Title: Proteome of an Anaerobutyricum hallii and Faecalibacterium prausnitzii co-culture grown on fructose (cell pellets) (rows 1–415 of 1661)

Two butyrate-producing human gut bacteria were grown together anaerobically in YCFA medium with fructose, and proteins were extracted from the harvested cells. Faecalibacterium prausnitzii is an abundant commensal linked to gut health. Anaerobutyricum hallii can also turn lactate, acetate and glycerol into butyrate and propionate precursors. Both species' proteins are pooled, so abundance reflects both expression and each partner's share of the biomass.

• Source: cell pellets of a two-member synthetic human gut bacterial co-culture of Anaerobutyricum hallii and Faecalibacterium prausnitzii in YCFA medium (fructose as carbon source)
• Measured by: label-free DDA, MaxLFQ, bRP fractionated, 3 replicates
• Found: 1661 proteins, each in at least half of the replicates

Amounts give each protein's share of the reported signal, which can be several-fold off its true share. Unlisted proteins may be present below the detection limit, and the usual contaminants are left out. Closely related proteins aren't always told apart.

1. WP_005930548.1 elongation factor Tu [21000 ppm]
2. WP_005931138.1 type I glyceraldehyde-3-phosphate dehydrogenase [21000 ppm]
3. FAEPRAA2165_01342 Microbial anti-inflammatory molecule [14000 ppm]
4. WP_005934923.1 30S ribosomal protein S10 [11000 ppm]
5. WP_099357292.1 substrate-binding domain-containing protein [11000 ppm]
6. WP_005932750.1 electron transfer flavoprotein subunit beta/FixA family protein [11000 ppm]
7. WP_005930157.1 pyruvate, phosphate dikinase [11000 ppm]
8. WP_005932742.1 acetyl-CoA C-acetyltransferase [11000 ppm]
9. WP_035394757.1 formate C-acetyltransferase [10000 ppm]
10. WP_082210757.1 elongation factor G [9600 ppm]
11. WP_005931064.1 phosphoglycerate kinase [9600 ppm]
12. WP_005929090.1 pyruvate:ferredoxin (flavodoxin) oxidoreductase [9600 ppm]
13. WP_005935035.1 hypothetical protein [9400 ppm]
14. WP_005929303.1 bifunctional 4-hydroxy-3-methylbut-2-enyl diphosphate reductase/30S ribosomal protein S1 [9400 ppm]
15. WP_035394767.1 nitrogen fixation protein NifU [9400 ppm]
16. WP_005932902.1 elongation factor P [9300 ppm]
17. WP_035394078.1 reverse rubrerythrin-1 [9000 ppm]
18. WP_005932744.1 enoyl-CoA hydratase [8900 ppm]
19. WP_005934941.1 extracellular solute-binding protein [8400 ppm]
20. WP_005932746.1 3-hydroxybutyryl-CoA dehydrogenase [7800 ppm]
21. WP_005934907.1 50S ribosomal protein L6 [7300 ppm]
22. WP_005931168.1 50S ribosomal protein L10 [7200 ppm]
23. WP_005933521.1 ABC transporter substrate-binding protein [7100 ppm]
24. WP_005931165.1 50S ribosomal protein L7/L12 [6800 ppm]
25. WP_035394668.1 extracellular solute-binding protein [6700 ppm]
26. WP_005929235.1 carbon starvation protein A [6700 ppm]
27. WP_005932243.1 twin-arginine translocation signal domain-containing protein [6700 ppm]
28. WP_035394408.1 50S ribosomal protein L21 [6700 ppm]
29. WP_005932752.1 electron transfer flavoprotein subunit alpha/FixB family protein [6400 ppm]
30. WP_005921120.1 zinc-binding protein [6200 ppm]
31. WP_005932748.1 acyl-CoA dehydrogenase [6100 ppm]
32. WP_035394752.1 30S ribosomal protein S16 [6100 ppm]
33. WP_005934342.1 trigger factor [5900 ppm]
34. WP_005935203.1 class II fructose-1,6-bisphosphate aldolase [5700 ppm]
35. WP_005920365.1 HPr family phosphocarrier protein [5600 ppm]
36. WP_005935358.1 sn-glycerol-3-phosphate ABC transporter ATP-binding protein UgpC [5600 ppm]
37. WP_096239477.1 type I glyceraldehyde-3-phosphate dehydrogenase [5600 ppm]
38. WP_005934816.1 phosphoenolpyruvate carboxykinase (ATP) [5500 ppm]
39. WP_035394124.1 hypothetical protein [5400 ppm]
40. WP_096238950.1 acetyl-CoA C-acetyltransferase [5300 ppm]
41. WP_005934893.1 30S ribosomal protein S4 [5200 ppm]
42. WP_005934914.1 30S ribosomal protein S3 [5100 ppm]
43. WP_005932850.1 elongation factor Ts [5000 ppm]
44. WP_035394747.1 DNA-directed RNA polymerase subunit alpha [4900 ppm]
45. WP_035394840.1 ACP S-malonyltransferase [4800 ppm]
46. WP_005937976.1 30S ribosomal protein S13 [4500 ppm]
47. WP_005935034.1 flavocytochrome c [4500 ppm]
48. WP_005932669.1 propionyl-CoA carboxylase [4400 ppm]
49. WP_134523355.1 pyruvate, phosphate dikinase from Roseburia intestinalis [4400 ppm]
50. WP_035394088.1 30S ribosomal protein S2 [4100 ppm]
51. WP_096241303.1 propanediol/glycerol family dehydratase large subunit from Anaerobutyricum hallii [4000 ppm]
52. WP_005930552.1 30S ribosomal protein S7 [4000 ppm]
53. EET58101.1 hypothetical protein BRYFOR_09947 from Marvinbryantia formatexigens [3900 ppm]
54. WP_005934908.1 30S ribosomal protein S8 [3800 ppm]
55. WP_005931805.1 phosphate acetyltransferase [3700 ppm]
56. WP_005932785.1 aminopeptidase [3700 ppm]
57. WP_035394456.1 50S ribosomal protein L19 [3600 ppm]
58. WP_005934909.1 50S ribosomal protein L5 [3600 ppm]
59. WP_005934841.1 carbohydrate kinase [3600 ppm]
60. WP_005934919.1 50S ribosomal protein L23 [3500 ppm]
61. WP_005933879.1 ribosome recycling factor [3500 ppm]
62. WP_005932823.1 IMP dehydrogenase [3500 ppm]
63. WP_097773359.1 virion core protein (lumpy skin disease virus) [3400 ppm]
64. WP_005934505.1 acetate kinase [3400 ppm]
65. WP_005933140.1 polyribonucleotide nucleotidyltransferase [3400 ppm]
66. WP_005934906.1 50S ribosomal protein L18 [3400 ppm]
67. WP_005934913.1 50S ribosomal protein L16 [3300 ppm]
68. WP_005933510.1 30S ribosomal protein S6 [3300 ppm]
69. WP_005934917.1 50S ribosomal protein L2 [3300 ppm]
70. WP_005932671.1 biotin/lipoyl-binding protein [3200 ppm]
71. WP_005931061.1 triose-phosphate isomerase [3200 ppm]
72. WP_096241301.1 diol dehydratase small subunit from Anaerobutyricum hallii [3200 ppm]
73. WP_005932672.1 oxaloacetate decarboxylase subunit alpha [3100 ppm]
74. WP_005930299.1 glucose-1-phosphate adenylyltransferase subunit GlgD [3100 ppm]
75. WP_035393669.1 BMP family ABC transporter substrate-binding protein [3100 ppm]
76. WP_005934920.1 50S ribosomal protein L4 [3100 ppm]
77. WP_005931922.1 hypothetical protein [3100 ppm]
78. WP_005931176.1 50S ribosomal protein L1 [3100 ppm]
79. WP_035394173.1 lactaldehyde reductase [3100 ppm]
80. WP_005933459.1 HU family DNA-binding protein [3000 ppm]
81. WP_005931181.1 50S ribosomal protein L11 [3000 ppm]
82. WP_005928700.1 PTS transporter subunit EIIC [3000 ppm]
83. WP_005929676.1 hypothetical protein [2900 ppm]
84. WP_005929995.1 30S ribosomal protein S9 [2900 ppm]
85. WP_005934665.1 molecular chaperone DnaK [2900 ppm]
86. WP_005934894.1 30S ribosomal protein S11 [2900 ppm]
87. WP_035393670.1 purine-nucleoside phosphorylase [2800 ppm]
88. WP_005929998.1 50S ribosomal protein L13 [2800 ppm]
89. WP_096239028.1 pyruvate:ferredoxin (flavodoxin) oxidoreductase from Anaerobutyricum hallii [2700 ppm]
90. WP_005935432.1 twin-arginine translocation signal domain-containing protein [2700 ppm]
91. WP_005935407.1 twin-arginine translocation signal domain-containing protein [2700 ppm]
92. WP_005929625.1 twin-arginine translocation signal domain-containing protein [2700 ppm]
93. WP_005934911.1 50S ribosomal protein L24 [2700 ppm]
94. WP_005931436.1 sugar kinase [2700 ppm]
95. WP_005934905.1 30S ribosomal protein S5 [2600 ppm]
96. WP_005929333.1 elongation factor G [2500 ppm]
97. WP_096239601.1 dihydroxyacetone kinase subunit DhaK from Anaerobutyricum hallii [2500 ppm]
98. WP_096241211.1 elongation factor Tu from Anaerobutyricum hallii [2400 ppm]
99. WP_005931460.1 aminotransferase class I/II-fold pyridoxal phosphate-dependent enzyme [2400 ppm]
100. WP_096239524.1 FAD-binding oxidoreductase [2400 ppm]
101. WP_005935636.1 cell division protein FtsZ [2400 ppm]
102. WP_096239004.1 glycerol kinase GlpK from Anaerobutyricum hallii [2300 ppm]
103. WP_006857953.1 pyruvate:ferredoxin (flavodoxin) oxidoreductase from Roseburia intestinalis [2300 ppm]
104. WP_005929709.1 30S ribosomal protein S20 [2200 ppm]
105. WP_005930193.1 HPr family phosphocarrier protein [2200 ppm]
106. WP_021906452.1 electron transfer flavoprotein subunit beta/FixA family protein from Anaerobutyricum hallii [2200 ppm]
107. WP_096238951.1 enoyl-CoA hydratase from Anaerobutyricum hallii [2200 ppm]
108. WP_005930554.1 30S ribosomal protein S12 [2200 ppm]
109. WP_099357303.1 DNA-directed RNA polymerase subunit beta [2200 ppm]
110. WP_005350609.1 triose-phosphate isomerase [2100 ppm]
111. WP_005934904.1 50S ribosomal protein L30 [2100 ppm]
112. WP_005934832.1 glycoside hydrolase family 32 protein [2100 ppm]
113. WP_005921882.1 50S ribosomal protein L22 [2100 ppm]
114. WP_099357340.1 translation initiation factor IF-3 [2000 ppm]
115. WP_021907063.1 propanediol utilization microcompartment protein PduB [2000 ppm]
116. WP_005934526.1 iron-containing alcohol dehydrogenase [2000 ppm]
117. WP_005932539.1 chaperonin GroEL [2000 ppm]
118. WP_005929020.1 hypothetical protein [2000 ppm]
119. WP_096241089.1 50S ribosomal protein L7/L12 [2000 ppm]
120. WP_044921142.1 electron transfer flavoprotein subunit alpha/FixB family protein [2000 ppm]
121. WP_005931184.1 transcription termination/antitermination protein NusG [1900 ppm]
122. WP_005934679.1 peptidylprolyl isomerase [1900 ppm]
123. WP_005930302.1 glucose-1-phosphate adenylyltransferase [1900 ppm]
124. WP_035393334.1 phosphoribosylaminoimidazolesuccinocarboxamide synthase [1900 ppm]
125. WP_096241302.1 propanediol/glycerol family dehydratase medium subunit from Anaerobutyricum hallii [1900 ppm]
126. WP_005935313.1 3-hydroxyacyl-ACP dehydratase FabZ [1900 ppm]
127. WP_005933929.1 YebC/PmpR family DNA-binding transcriptional regulator [1800 ppm]
128. WP_035394469.1 extracellular solute-binding protein [1800 ppm]
129. WP_005930261.1 F0F1 ATP synthase subunit beta [1800 ppm]
130. WP_005931058.1 2,3-bisphosphoglycerate-independent phosphoglycerate mutase [1800 ppm]
131. WP_005930542.1 glutamine-hydrolyzing GMP synthase [1800 ppm]
132. WP_005934921.1 50S ribosomal protein L3 [1800 ppm]
133. WP_005931434.1 bifunctional 4-hydroxy-2-oxoglutarate aldolase/2-dehydro-3-deoxy-phosphogluconate aldolase [1800 ppm]
134. WP_035393712.1 uracil phosphoribosyltransferase [1800 ppm]
135. WP_021907751.1 hypothetical protein [1800 ppm]
136. WP_005934902.1 50S ribosomal protein L15 [1800 ppm]
137. WP_005931925.1 ferredoxin-like protein [1800 ppm]
138. WP_005933847.1 DAK2 domain-containing protein [1700 ppm]
139. WP_005935367.1 transcription elongation factor GreA [1700 ppm]
140. WP_005932941.1 glucose-6-phosphate isomerase [1700 ppm]
141. WP_098922298.1 ATP-dependent Clp endopeptidase proteolytic subunit ClpP [1700 ppm]
142. WP_035394122.1 4Fe-4S binding protein [1700 ppm]
143. WP_021907837.1 30S ribosomal protein S5 [1700 ppm]
144. WP_005936500.1 dTDP-glucose 4,6-dehydratase [1700 ppm]
145. WP_035393739.1 hypothetical protein [1600 ppm]
146. WP_035393289.1 methionine adenosyltransferase [1600 ppm]
147. WP_005932536.1 co-chaperone GroES [1600 ppm]
148. WP_005929673.1 hypothetical protein [1600 ppm]
149. WP_035393267.1 hypothetical protein [1600 ppm]
150. WP_035393285.1 orotate phosphoribosyltransferase [1600 ppm]
151. WP_005928461.1 cytidylate kinase-like family protein [1600 ppm]
152. WP_005935145.1 electron transport complex subunit RsxC [1600 ppm]
153. WP_021907153.1 acyl-CoA dehydrogenase [1600 ppm]
154. WP_005931478.1 glucuronate isomerase [1600 ppm]
155. WP_005935350.1 ABC transporter substrate-binding protein [1600 ppm]
156. WP_005344403.1 propanediol utilization microcompartment protein PduA [1500 ppm]
157. WP_005935155.1 RnfABCDGE type electron transport complex subunit B [1500 ppm]
158. WP_005934900.1 adenylate kinase [1500 ppm]
159. WP_005921877.1 30S ribosomal protein S17 [1500 ppm]
160. WP_005935131.1 dTDP-4-dehydrorhamnose 3,5-epimerase [1500 ppm]
161. WP_035394824.1 adenylosuccinate synthase [1500 ppm]
162. WP_005935404.1 twin-arginine translocation signal domain-containing protein [1400 ppm]
163. WP_097770979.1 transcription termination/antitermination protein NusA [1400 ppm]
164. WP_035393193.1 glucosamine-6-phosphate deaminase [1400 ppm]
165. WP_005921875.1 50S ribosomal protein L14 [1400 ppm]
166. WP_005930560.1 DNA-directed RNA polymerase subunit beta' [1400 ppm]
167. WP_005930390.1 1-phosphofructokinase [1400 ppm]
168. WP_006858040.1 30S ribosomal protein S1 from Roseburia intestinalis [1400 ppm]
169. WP_035393999.1 LL-diaminopimelate aminotransferase [1400 ppm]
170. WP_099357176.1 aspartate--tRNA(Asn) ligase [1400 ppm]
171. WP_035394444.1 aspartate-semialdehyde dehydrogenase [1400 ppm]
172. WP_035393707.1 aldose epimerase [1400 ppm]
173. WP_005346657.1 ketol-acid reductoisomerase from Anaerobutyricum hallii [1300 ppm]
174. WP_005935299.1 acetyl-CoA carboxylase carboxyltransferase subunit alpha [1300 ppm]
175. WP_005934891.1 50S ribosomal protein L17 [1300 ppm]
176. WP_005928694.1 N-acetylglucosamine-6-phosphate deacetylase [1300 ppm]
177. WP_005933513.1 single-stranded DNA-binding protein [1300 ppm]
178. WP_096241215.1 transketolase family protein from Anaerobutyricum hallii [1300 ppm]
179. WP_005931451.1 RidA family protein [1300 ppm]
180. WP_021907828.1 50S ribosomal protein L4 [1300 ppm]
181. WP_005928799.1 MBL fold metallo-hydrolase [1300 ppm]
182. WP_096239574.1 bifunctional 4-hydroxy-3-methylbut-2-enyl diphosphate reductase/30S ribosomal protein S1 from Anaerobutyricum hallii [1300 ppm]
183. WP_005928481.1 transketolase family protein [1300 ppm]
184. WP_006855163.1 electron transfer flavoprotein subunit beta/FixA family protein [1300 ppm]
185. WP_005934370.1 isoleucine--tRNA ligase [1300 ppm]
186. WP_005936491.1 glucose-1-phosphate thymidylyltransferase RfbA [1300 ppm]
187. WP_097771886.1 glutamine synthetase type III [1300 ppm]
188. WP_005935430.1 DUF4428 domain-containing protein [1300 ppm]
189. CS5D02G425100.1.cds1 [1200 ppm]
190. WP_005928997.1 trigger factor [1200 ppm]
191. WP_005932613.1 bifunctional metallophosphatase/5'-nucleotidase [1200 ppm]
192. WP_021907072.1 aldehyde dehydrogenase EutE [1200 ppm]
193. WP_005935141.1 hypothetical protein [1200 ppm]
194. WP_005933130.1 translation initiation factor IF-2 [1200 ppm]
195. WP_005350607.1 phosphoglycerate kinase [1200 ppm]
196. WP_005932328.1 glycogen/starch/alpha-glucan phosphorylase [1200 ppm]
197. WP_096239902.1 elongation factor Ts [1200 ppm]
198. EET59939.1 pyruvate, phosphate dikinase from Marvinbryantia formatexigens [1200 ppm]
199. WP_005936461.1 ribose-phosphate pyrophosphokinase [1200 ppm]
200. WP_035393390.1 PTS glucose transporter subunit IIA [1200 ppm]
201. WP_096240195.1 pyruvate, phosphate dikinase [1100 ppm]
202. WP_005347562.1 DUF1667 domain-containing protein [1100 ppm]
203. WP_005931397.1 mannitol dehydrogenase family protein [1100 ppm]
204. WP_096241122.1 NAD(P)/FAD-dependent oxidoreductase from Anaerobutyricum hallii [1100 ppm]
205. WP_005933408.1 phospho-sugar mutase [1100 ppm]
206. WP_005935552.1 50S ribosomal protein L20 [1100 ppm]
207. WP_005931599.1 YbaB/EbfC family nucleoid-associated protein [1100 ppm]
208. WP_005936447.1 cysteine synthase A [1100 ppm]
209. WP_005930269.1 F0F1 ATP synthase subunit alpha [1100 ppm]
210. WP_021907151.1 electron transfer flavoprotein subunit beta/FixA family protein [1100 ppm]
211. WP_050762810.1 threonine--tRNA ligase [1100 ppm]
212. CS5B02G162800.1 [1100 ppm]
213. WP_021906453.1 acyl-CoA dehydrogenase [1100 ppm]
214. WP_005935301.1 beta-ketoacyl-ACP synthase III [1100 ppm]
215. WP_005934211.1 4-hydroxy-tetrahydrodipicolinate synthase [1100 ppm]
216. WP_005929477.1 6-phospho-beta-glucosidase [1100 ppm]
217. WP_005932736.1 butyryl-CoA:acetate CoA-transferase [1100 ppm]
218. WP_005929185.1 serine--tRNA ligase [1000 ppm]
219. WP_005930392.1 PTS transporter subunit EIIA [1000 ppm]
220. WP_096239083.1 class II fructose-1,6-bisphosphate aldolase from Anaerobutyricum hallii [1000 ppm]
221. WP_035394885.1 M3 family oligoendopeptidase [1000 ppm]
222. WP_005347549.1 50S ribosomal protein L18 [990 ppm]
223. WP_005934255.1 rRNA maturation RNase YbeY [980 ppm]
224. WP_005933898.1 NADP-specific glutamate dehydrogenase [980 ppm]
225. WP_021907780.1 glucose-6-phosphate isomerase from Anaerobutyricum hallii [970 ppm]
226. WP_005934830.1 GTP-binding protein [960 ppm]
227. WP_005933383.1 histidine triad nucleotide-binding protein [960 ppm]
228. WP_005930190.1 phosphoenolpyruvate--protein phosphotransferase [960 ppm]
229. WP_005932298.1 proline--tRNA ligase [950 ppm]
230. WP_157747387.1 extracellular solute-binding protein [950 ppm]
231. WP_005933880.1 UMP kinase [940 ppm]
232. WP_097771893.1 translational GTPase TypA [940 ppm]
233. WP_005933138.1 30S ribosomal protein S15 [930 ppm]
234. WP_099357179.1 DivIVA domain-containing protein [930 ppm]
235. EET60192.1 chaperone protein DnaK from Marvinbryantia formatexigens [920 ppm]
236. WP_099357267.1 KH domain-containing protein [920 ppm]
237. WP_005928825.1 glycoside hydrolase family 2 protein [920 ppm]
238. WP_005931526.1 toxic anion resistance protein [890 ppm]
239. WP_005934915.1 30S ribosomal protein S19 [890 ppm]
240. WP_005933380.1 alanine--tRNA ligase [880 ppm]
241. WP_005934521.1 cysteine desulfurase [870 ppm]
242. WP_005931574.1 sugar ABC transporter ATP-binding protein [870 ppm]
243. WP_005932905.1 hypothetical protein [870 ppm]
244. WP_005934836.1 sugar ABC transporter permease [860 ppm]
245. WP_005934452.1 hypothetical protein [860 ppm]
246. WP_005932193.1 phosphoribosylformylglycinamidine cyclo-ligase [850 ppm]
247. WP_005935438.1 TPM domain-containing protein [850 ppm]
248. WP_096241128.1 50S ribosomal protein L3 [840 ppm]
249. WP_035394787.1 acyl--CoA ligase [830 ppm]
250. WP_005931438.1 5-dehydro-4-deoxy-D-glucuronate isomerase [830 ppm]
251. WP_005933515.1 30S ribosomal protein S18 [810 ppm]
252. WP_005935297.1 acetyl-CoA carboxylase carboxyltransferase subunit beta [800 ppm]
253. WP_005936441.1 glutamine--tRNA ligase/YqeY domain fusion protein [790 ppm]
254. WP_096241212.1 elongation factor G [790 ppm]
255. WP_035394508.1 TIGR03905 family TSCPD domain-containing protein [790 ppm]
256. WP_005930278.1 ATP synthase F0 subunit C [780 ppm]
257. WP_021908291.1 50S ribosomal protein L19 [780 ppm]
258. WP_005930161.1 UDP-N-acetylglucosamine diphosphorylase [780 ppm]
259. WP_096241090.1 50S ribosomal protein L10 from Anaerobutyricum hallii [770 ppm]
260. WP_050762763.1 M24 family metallopeptidase [770 ppm]
261. WP_005934828.1 hypothetical protein [760 ppm]
262. WP_005932252.1 ATP-binding cassette domain-containing protein [750 ppm]
263. WP_035394610.1 glutamate--tRNA ligase [750 ppm]
264. WP_096239530.1 PTS mannose transporter subunit IIAB from Anaerobutyricum hallii [750 ppm]
265. WP_005936542.1 valine--tRNA ligase [750 ppm]
266. WP_005929276.1 orotidine-5'-phosphate decarboxylase [750 ppm]
267. WP_097771144.1 6-phosphofructokinase [740 ppm]
268. WP_005932665.1 sporulation protein YtfJ [740 ppm]
269. WP_005931205.1 arginine--tRNA ligase [730 ppm]
270. WP_035394699.1 ROK family glucokinase [730 ppm]
271. WP_035394198.1 SPFH/Band 7/PHB domain protein [730 ppm]
272. WP_021906549.1 50S ribosomal protein L1 [730 ppm]
273. WP_035393488.1 thioredoxin, partial [720 ppm]
274. WP_005935445.1 hypothetical protein [720 ppm]
275. WP_021907152.1 electron transfer flavoprotein subunit alpha/FixB family protein [720 ppm]
276. WP_005931783.1 putative lipase/acylhydrolase [720 ppm]
277. WP_096241127.1 50S ribosomal protein L23 [720 ppm]
278. WP_021906390.1 SDR family oxidoreductase [720 ppm]
279. WP_005928748.1 thioesterase family protein [710 ppm]
280. WP_097771118.1 tyrosine--tRNA ligase [710 ppm]
281. WP_005932892.1 leucine--tRNA ligase [710 ppm]
282. WP_021906781.1 AbrB/MazE/SpoVT family DNA-binding domain-containing protein [700 ppm]
283. WP_005928271.1 30S ribosomal protein S21 [700 ppm]
284. WP_096240742.1 phosphoenolpyruvate--protein phosphotransferase from Anaerobutyricum hallii [700 ppm]
285. WP_097772530.1 glycine--tRNA ligase [700 ppm]
286. WP_035393473.1 ABC transporter substrate-binding protein [700 ppm]
287. WP_005933865.1 flavodoxin-dependent (E)-4-hydroxy-3-methylbut-2-enyl-diphosphate synthase [690 ppm]
288. WP_005935303.1 DUF561 domain-containing protein [680 ppm]
289. WP_005931401.1 mannonate dehydratase [680 ppm]
290. WP_035393990.1 inosine monophosphate cyclohydrolase [670 ppm]
291. WP_096241174.1 substrate-binding domain-containing protein from Anaerobutyricum hallii [670 ppm]
292. WP_005929296.1 deoxyribose-phosphate aldolase [670 ppm]
293. WP_021908065.1 30S ribosomal protein S13 [670 ppm]
294. WP_096241125.1 50S ribosomal protein L6 from Anaerobutyricum hallii [670 ppm]
295. WP_035394642.1 NTP transferase domain-containing protein [670 ppm]
296. WP_005936494.1 dTDP-4-dehydrorhamnose reductase [660 ppm]
297. WP_005348434.1 HU family DNA-binding protein [660 ppm]
298. WP_035394155.1 twin-arginine translocation signal domain-containing protein [650 ppm]
299. WP_096239467.1 NADP-specific glutamate dehydrogenase from Anaerobutyricum hallii [650 ppm]
300. WP_005934878.1 RidA family protein [650 ppm]
301. WP_035394477.1 aspartate carbamoyltransferase [650 ppm]
302. WP_005932707.1 UDP-N-acetylmuramoyl-L-alanine--D-glutamate ligase [650 ppm]
303. WP_021907125.1 hypothetical protein [640 ppm]
304. WP_005343419.1 3-hydroxybutyryl-CoA dehydrogenase [640 ppm]
305. WP_005935280.1 NCS2 family permease [640 ppm]
306. WP_096241115.1 DNA-directed RNA polymerase subunit alpha from Anaerobutyricum hallii [640 ppm]
307. WP_021907115.1 HPr family phosphocarrier protein [630 ppm]
308. WP_096240224.1 GGGtGRT protein [630 ppm]
309. WP_096238955.1 butyryl-CoA:acetate CoA-transferase from Anaerobutyricum hallii [620 ppm]
310. WP_147585100.1 phosphoribosylformylglycinamidine synthase [620 ppm]
311. WP_021907265.1 aspartate-semialdehyde dehydrogenase [620 ppm]
312. WP_035393660.1 FprA family A-type flavoprotein [610 ppm]
313. WP_035393570.1 UTP--glucose-1-phosphate uridylyltransferase [610 ppm]
314. WP_021907829.1 50S ribosomal protein L2 from Anaerobutyricum hallii [600 ppm]
315. WP_005931845.1 hypoxanthine phosphoribosyltransferase [600 ppm]
316. WP_099357311.1 FMN-binding protein [600 ppm]
317. WP_005933122.1 aminopeptidase [590 ppm]
318. WP_021907834.1 50S ribosomal protein L5 [590 ppm]
319. WP_005930411.1 peptide chain release factor 2 [590 ppm]
320. WP_005929284.1 Sapep family Mn(2+)-dependent dipeptidase [590 ppm]
321. WP_005932199.1 phosphoribosylaminoimidazolecarboxamide formyltransferase [590 ppm]
322. WP_044922584.1 50S ribosomal protein L24 [590 ppm]
323. WP_005935452.1 hypothetical protein [590 ppm]
324. WP_021907831.1 30S ribosomal protein S3 [590 ppm]
325. WP_005347555.1 50S ribosomal protein L15 [580 ppm]
326. WP_005934224.1 preprotein translocase subunit YajC [580 ppm]
327. WP_035393178.1 transketolase [580 ppm]
328. WP_096239082.1 peptidylprolyl isomerase [580 ppm]
329. WP_005347554.1 50S ribosomal protein L30 [570 ppm]
330. WP_005934842.1 amylosucrase [570 ppm]
331. WP_035395069.1 C69 family dipeptidase [570 ppm]
332. WP_005922674.1 hypothetical protein [570 ppm]
333. WP_005934221.1 tRNA guanosine(34) transglycosylase Tgt [570 ppm]
334. WP_096241399.1 6,7-dimethyl-8-ribityllumazine synthase from Anaerobutyricum hallii [570 ppm]
335. WP_021907224.1 ribosome recycling factor [560 ppm]
336. WP_082210798.1 recombinase RecA [560 ppm]
337. WP_035394461.1 cell division protein SepF [560 ppm]
338. WP_005934703.1 redox-regulated ATPase YchF [550 ppm]
339. WP_005935630.1 hypothetical protein [550 ppm]
340. WP_005935370.1 lysine--tRNA ligase [540 ppm]
341. WP_005344954.1 30S ribosomal protein S7 from Anaerobutyricum hallii [530 ppm]
342. WP_096239362.1 trigger factor from Anaerobutyricum hallii [530 ppm]
343. WP_005930023.1 phosphoglucosamine mutase [530 ppm]
344. WP_005923362.1 50S ribosomal protein L27 [530 ppm]
345. WP_005934520.1 Fe-S cluster assembly scaffold protein NifU [530 ppm]
346. WP_005344638.1 50S ribosomal protein L13 [530 ppm]
347. WP_035393983.1 hypothetical protein [530 ppm]
348. WP_005934834.1 carbohydrate ABC transporter permease [530 ppm]
349. WP_035394052.1 radical SAM protein [530 ppm]
350. WP_005933386.1 adenine phosphoribosyltransferase [530 ppm]
351. WP_097786443.1 2-C-methyl-D-erythritol 2,4-cyclodiphosphate synthase [530 ppm]
352. WP_005931462.1 redoxin domain-containing protein [530 ppm]
353. WP_005937979.1 translation initiation factor IF-1 [520 ppm]
354. WP_005931471.1 tagaturonate reductase [520 ppm]
355. WP_005930383.1 NADPH-dependent glutamate synthase [520 ppm]
356. WP_096241283.1 phosphate acetyltransferase from Anaerobutyricum hallii [520 ppm]
357. WP_096238934.1 cytidylate kinase-like family protein from Anaerobutyricum hallii [510 ppm]
358. WP_005932616.1 glycoside hydrolase family 3 protein [510 ppm]
359. WP_005933098.1 trigger factor [510 ppm]
360. WP_005931050.1 pyruvate kinase [510 ppm]
361. WP_035395064.1 malate dehydrogenase [510 ppm]
362. WP_035393397.1 DegV family protein [500 ppm]
363. WP_005932687.1 guanylate kinase [500 ppm]
364. WP_096239564.1 elongation factor G from Anaerobutyricum hallii [500 ppm]
365. WP_005930010.1 elongation factor 4 [500 ppm]
366. WP_096239055.1 6-phosphofructokinase from Anaerobutyricum hallii [500 ppm]
367. WP_005932123.1 glutamine--fructose-6-phosphate transaminase (isomerizing) [490 ppm]
368. WP_005934875.1 ribonuclease Y [490 ppm]
369. WP_005928879.1 argininosuccinate synthase [490 ppm]
370. WP_005932200.1 phosphoribosylamine--glycine ligase [480 ppm]
371. WP_005931895.1 MOSC domain-containing protein [480 ppm]
372. WP_096240551.1 chaperonin GroEL from Anaerobutyricum hallii [480 ppm]
373. WP_005934476.1 6-phosphofructokinase [470 ppm]
374. WP_021907691.1 dihydroxyacetone kinase subunit L [470 ppm]
375. WP_005934653.1 diguanylate cyclase [470 ppm]
376. WP_005931305.1 UDP-N-acetylmuramate--L-alanine ligase [470 ppm]
377. WP_005928706.1 50S ribosomal protein L11 methyltransferase [460 ppm]
378. WP_005929208.1 M18 family aminopeptidase [460 ppm]
379. WP_005933076.1 peptidase T [460 ppm]
380. WP_035394861.1 hypothetical protein [460 ppm]
381. WP_005347560.1 FAD-dependent oxidoreductase [450 ppm]
382. WP_035393842.1 ABC transporter ATP-binding protein [450 ppm]
383. WP_005934814.1 tryptophan--tRNA ligase [450 ppm]
384. WP_005931511.1 ribose 5-phosphate isomerase B [450 ppm]
385. WP_002575859.1 hypothetical protein [450 ppm]
386. WP_005931780.1 acyl--CoA ligase [440 ppm]
387. WP_005933450.1 zinc-ribbon domain-containing protein [440 ppm]
388. WP_005934429.1 N-acetylneuraminate lyase [440 ppm]
389. WP_005931457.1 APC family permease [440 ppm]
390. WP_005933125.1 ribosome maturation factor RimP [440 ppm]
391. WP_005933848.1 Asp23/Gls24 family envelope stress response protein [440 ppm]
392. WP_096240408.1 molecular chaperone DnaK [440 ppm]
393. WP_021907933.1 30S ribosomal protein S2 [430 ppm]
394. WP_005932387.1 hypothetical protein [430 ppm]
395. WP_005928846.1 glycoside hydrolase family 3 protein [430 ppm]
396. WP_005930305.1 1,4-alpha-glucan branching protein GlgB [430 ppm]
397. WP_021908208.1 4Fe-4S dicluster domain-containing protein from Anaerobutyricum hallii [430 ppm]
398. WP_005934829.1 outer membrane insertion C- signal [430 ppm]
399. WP_005935147.1 RnfABCDGE type electron transport complex subunit D [430 ppm]
400. WP_005929728.1 asparagine--tRNA ligase [430 ppm]
401. WP_035394769.1 histidine--tRNA ligase [430 ppm]
402. WP_005931014.1 cytidine deaminase [430 ppm]
403. WP_035393763.1 hypothetical protein [420 ppm]
404. WP_005934605.1 pectinesterase [420 ppm]
405. WP_096238871.1 phosphoenolpyruvate carboxykinase (ATP) [420 ppm]
406. WP_005928513.1 dipeptide epimerase [420 ppm]
407. WP_005930969.1 phenylalanine--tRNA ligase subunit beta [420 ppm]
408. WP_005349454.1 glucose-1-phosphate adenylyltransferase from Anaerobutyricum hallii [420 ppm]
409. WP_035393384.1 flavodoxin family protein [420 ppm]
410. WP_005934249.1 sugar phosphate isomerase/epimerase [420 ppm]
411. WP_099357184.1 tRNA preQ1(34) S-adenosylmethionine ribosyltransferase-isomerase QueA [410 ppm]
412. WP_005932253.1 Tat pathway signal sequence [410 ppm]
413. WP_021906679.1 carbamate kinase [410 ppm]
414. WP_005933369.1 alpha-hydroxy-acid oxidizing protein [410 ppm]
415. WP_005932606.1 oleate hydratase [410 ppm]

The Faecalibacterium microbial anti-inflammatory molecule (MAM), a small protein described as dampening NF-kB signalling, ranks among the most abundant proteins. Butyryl-CoA pathway enzymes (thiolase, enoyl-CoA hydratase, 3-hydroxybutyryl-CoA dehydrogenase, acyl-CoA dehydrogenase with electron transfer flavoprotein) appear alongside glycolysis and ribosomal proteins.